**MRG/MORF4L-binding protein (MRGBP) in Homo sapiens (entries 1 to 151 of 302)**

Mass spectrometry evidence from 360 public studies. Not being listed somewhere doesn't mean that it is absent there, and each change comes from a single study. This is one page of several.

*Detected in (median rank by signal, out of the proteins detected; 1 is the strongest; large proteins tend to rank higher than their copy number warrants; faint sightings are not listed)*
• HMC3 cells	rank 910 of 8100 (2 studies, 820 to 990)
• KM12 cells	rank 1100 of 6700 (1 study)
• HSC-6 cells	rank 1000 of 3200 (1 study)
• SCC-25 cells	rank 1200 of 3300 (1 study)
• colon cancer cells	rank 1700 of 6100 (1 study)
• IMR-90 cells	rank 1900 of 7500 (1 study)
• Flp-In 293 cells	rank 2000 of 7700 (1 study)
• OPM-2 cells	rank 2200 of 8100 (1 study)
• LP-1 cells	rank 2200 of 8100 (1 study)
• Merkel cell carcinoma xenograft tumor (Homo sapiens with Mus musculus)	rank 2600 of 11000 (1 study)
• QBI-293 cells	rank 2100 of 7000 (1 study)
• MelJuSo cells	rank 2100 of 6700 (1 study)
• T-REx-293 cells	rank 2500 of 8900 (1 study)
• PSN1 cells	rank 2500 of 8900 (1 study)
• H441 cells	rank 2400 of 7700 (2 studies, 2000 to 2800)
• NCI-H292 cells	rank 2100 of 6000 (1 study)
• A375R cells	rank 2000 of 5600 (1 study)
• NCI-H660 cells	rank 2800 of 9500 (1 study)
• Flp-In T-REx 293 cells	rank 2700 of 8300 (1 study)
• LS174T cells	rank 2300 of 6000 (1 study)
• Kasumi-1 cells	rank 1600 of 3000 (1 study)
• mobilized peripheral blood CD34+ cells	rank 2700 of 8300 (1 study)
• LM2 cells	rank 2600 of 7400 (1 study)
• Jurkat cells	rank 2500 of 6700 (10 studies, middle half 2000 to 3400)
• BeWo b30 cells	rank 1900 of 4000 (1 study)
• induced pluripotent stem cells	rank 2700 of 7900 (6 studies, 1800 to 4500)
• Panc-1 cells	rank 2600 of 7200 (4 studies, 2000 to 3200)
• pancreatic cancer cells	rank 2600 of 7000 (2 studies, 1900 to 3300)
• leukemic stem/progenitor cells	rank 2800 of 7800 (1 study)
• HMy2.C1R cells	rank 2800 of 7700 (1 study)
• MCF-7 cells	rank 2500 of 6400 (17 studies, middle half 1800 to 3600)
• HK-2 cells	rank 2200 of 4600 (2 studies, 1600 to 2700)
• HEK293 Flp-In cells	rank 2900 of 8400 (1 study)
• skin tumor	rank 2600 of 6500 (1 study)
• prostate cancer cells	rank 3000 of 8400 (2 studies, 1900 to 4100)
• EBC-1 cells	rank 2300 of 5000 (2 studies, 1600 to 3000)
• A375 cells	rank 2700 of 6800 (7 studies, 1500 to 3900)
• HEK293T cells	rank 2800 of 7300 (13 studies, middle half 1800 to 4300)
• neurons	rank 2500 of 5800 (1 study)
• double-positive cells	rank 2500 of 5800 (1 study)
• HAP1 cells	rank 2900 of 7400 (6 studies, 1300 to 4600)
• pancreatic cancer cell lines	rank 2000 of 3500 (1 study)
• AMO-1 cells	rank 2500 of 5300 (1 study)
• iPSC-derived endothelial cells	rank 2800 of 6700 (1 study)
• pancreas	rank 2700 of 6200 (1 study)
• A2780 cells	rank 3000 of 7600 (2 studies, 2600 to 3500)
• AC16 cells	rank 2800 of 6500 (2 studies, 2600 to 3000)
• iPSC-derived cardiomyocyte differentiation culture	rank 2300 of 4400 (1 study)
• glioblastoma primary cells	rank 2000 of 3200 (1 study)
• B cells	rank 2400 of 4900 (2 studies, 1800 to 3100)
• MV4-11 cells	rank 3000 of 7400 (3 studies, 2200 to 5000)
• mesenchymal stem cells	rank 2900 of 6800 (1 study)
• OCI-Ly1 cells	rank 3200 of 7900 (1 study)
• PC-3 cells	rank 3100 of 7600 (3 studies, 1700 to 3600)
• HT-29 cells	rank 3300 of 8300 (4 studies, 2600 to 4000)
• BLM cells	rank 3200 of 7700 (1 study)
• CD4+ T cells	rank 3300 of 7700 (2 studies, 2700 to 3800)
• CD8+ CAR-T cells	rank 3000 of 6400 (1 study)
• THP-1 cells	rank 2900 of 5900 (3 studies, 2300 to 4000)
• HepG2 cells	rank 3300 of 7400 (14 studies, middle half 3100 to 4100)
• VL-17A cells	rank 3000 of 6100 (1 study)
• medulloblastoma tumor	rank 3500 of 8300 (1 study)
• lung adenocarcinoma cells	rank 3200 of 7100 (2 studies, 1800 to 4600)
• 22Rv1 cells	rank 2900 of 6000 (3 studies, 2400 to 4300)
• SK-N-BE(2) cells	rank 3100 of 6800 (2 studies, 2300 to 4000)
• Caco-2 cells (Homo sapiens with Severe acute respiratory syndrome coronavirus 2)	rank 2700 of 4900 (1 study)
• NCI-H2030 cells	rank 3400 of 7900 (1 study)
• HLE-B3 cells	rank 2600 of 4600 (1 study)
• SK-MEL-147 cells	rank 3500 of 8000 (1 study)
• HUVEC	rank 3600 of 8500 (3 studies, 2900 to 6400)
• Huh7 cells	rank 3500 of 7600 (7 studies, 3000 to 6900)
• OV231 cells	rank 3400 of 7200 (1 study)
• LX-2 cells	rank 3400 of 7300 (2 studies, 2400 to 4500)
• SW1463 cells	rank 3700 of 8600 (1 study)
• K029A cells	rank 3300 of 6600 (1 study)
• K562 cells	rank 3400 of 7200 (14 studies, middle half 3100 to 4100)
• EGI-1 cells	rank 3100 of 5800 (1 study)
• colon organoids	rank 3500 of 7500 (1 study)
• medulloblastoma	rank 3600 of 7700 (2 studies, 3400 to 3800)
• MDA-MB-231 cells	rank 3300 of 6500 (12 studies, middle half 2700 to 4300)
• dermal fibroblasts	rank 3500 of 7200 (2 studies, 2900 to 4100)
• HEK293 cells	rank 3500 of 7100 (24 studies, middle half 3100 to 4000)
• SaOS-2 cells	rank 3000 of 5400 (2 studies, 1500 to 4600)
• BE(2)-C cells	rank 3600 of 7400 (1 study)
• OVCAR-8 cells	rank 3200 of 6000 (1 study)
• Caco-2 cells	rank 3100 of 5500 (2 studies, 2000 to 4200)
• NCI-H1975 cells	rank 3700 of 7900 (1 study)
• kidney endothelial cells	rank 3900 of 8500 (1 study)
• SK-MEL-2 cells	rank 3800 of 8000 (1 study)
• embryoid bodies	rank 3600 of 7200 (1 study)
• DU145 cells	rank 3300 of 6200 (2 studies, 3000 to 3700)
• lymphoma cell lines	rank 4100 of 9100 (1 study)
• Huh7 xenograft tumor (Homo sapiens with Mus musculus)	rank 2800 of 4400 (1 study)
• iPSC-derived midbrain dopaminergic neurons	rank 3500 of 6800 (2 studies, 2600 to 4400)
• HUVEC-CS cells	rank 3300 of 5900 (1 study)
• SNU-C5 cells (Homo sapiens with Escherichia coli)	rank 4100 of 9100 (1 study)
• brain endothelial cells	rank 4000 of 8500 (1 study)
• DLD-1 cells	rank 4100 of 8900 (3 studies, 3700 to 5400)
• cerebral organoids	rank 3700 of 7200 (2 studies, 3000 to 4400)
• MOLT-4 cells	rank 3200 of 5600 (2 studies, 3100 to 3400)
• SNU-C5 cells	rank 3900 of 8000 (1 study)
• pancreatic islets	rank 3700 of 6900 (1 study)
• aortic endothelial cells	rank 4100 of 8600 (1 study)
• H1299 cells	rank 3800 of 7300 (3 studies, 2400 to 4700)
• trophectoderm-like cells	rank 4100 of 8600 (1 study)
• OCI-AML2 cells	rank 3200 of 5200 (2 studies, 2400 to 4000)
• ERα-CALUX cells	rank 3100 of 4700 (1 study)
• colorectal tumor	rank 4500 of 10000 (1 study)
• MM.1S cells	rank 3800 of 6900 (4 studies, 2400 to 5200)
• MEG-01 cells	rank 3900 of 7300 (2 studies, 3100 to 4700)
• NCI-H23 cells	rank 3300 of 5400 (2 studies, 1500 to 5200)
• SW1990 cells	rank 3800 of 7000 (1 study)
• T-ALL cells	rank 3900 of 7500 (1 study)
• OV81.2 cells	rank 3900 of 7200 (1 study)
• OCI-AML3 cells	rank 3300 of 5200 (2 studies, 2500 to 4200)
• iPSC-derived cardiomyocytes	rank 3600 of 6200 (3 studies, 3300 to 3900)
• BT-474 cells	rank 3600 of 6100 (3 studies, 3200 to 4800)
• blastocyst	rank 3500 of 5800 (1 study)
• lung endothelial cells	rank 4300 of 8500 (1 study)
• HCT116 cells	rank 3700 of 6300 (17 studies, middle half 2900 to 3900)
• iPSC-derived macrophages	rank 4500 of 9100 (1 study)
• HT-1080 cells	rank 4200 of 8200 (3 studies, 3100 to 5500)
• LNCaP cells	rank 4100 of 7700 (2 studies, 3700 to 4500)
• U2OS cells	rank 4100 of 7400 (7 studies, 2800 to 5100)
• AML cells	rank 3600 of 5700 (1 study)
• neural progenitor cells	rank 4000 of 7300 (3 studies, 2500 to 4300)
• CD34+ hematopoietic stem/progenitor cells	rank 4000 of 7000 (1 study)
• cardiac endothelial cells	rank 4400 of 8400 (1 study)
• liver endothelial cells	rank 4400 of 8400 (1 study)
• PNT1A cells	rank 3500 of 5300 (1 study)
• endothelial colony forming cells	rank 4400 of 8300 (1 study)
• HaCaT cells (Homo sapiens with Human alphaherpesvirus 1)	rank 3700 of 5800 (1 study)
• breast	rank 4200 of 7300 (1 study)
• MIA PaCa-2 cells	rank 4000 of 6500 (4 studies, 2800 to 4600)
• A549 cells (Homo sapiens with Human adenovirus C serotype 5)	rank 3700 of 5600 (1 study)
• NALM-6 cells	rank 4500 of 8100 (1 study)
• colorectal cancer organoids	rank 4000 of 6400 (1 study)
• melanoma cells	rank 4300 of 7400 (1 study)
• SUM159PT cells	rank 4000 of 6400 (1 study)
• T47D cells	rank 4000 of 6400 (2 studies, 3600 to 4300)
• T cells	rank 3700 of 5400 (1 study)
• SW480 cells	rank 4300 of 7400 (6 studies, 3000 to 4900)
• OVCAR-3 cells	rank 4700 of 8700 (2 studies, 3900 to 5500)
• BT-549 cells	rank 4200 of 7000 (1 study)
• jejunal enteroids	rank 4100 of 6700 (1 study)
• iPSC-derived neurons	rank 4600 of 8100 (3 studies, 2600 to 5700)
• telencephalic organoids	rank 3900 of 5900 (1 study)
• peripheral blood AML blasts	rank 3800 of 5500 (1 study)
• MCF10A cells	rank 4500 of 7800 (2 studies, 3200 to 5900)
• NB4 cells	rank 4000 of 6000 (1 study)
• blood outgrowth endothelial cells	rank 4700 of 8300 (1 study)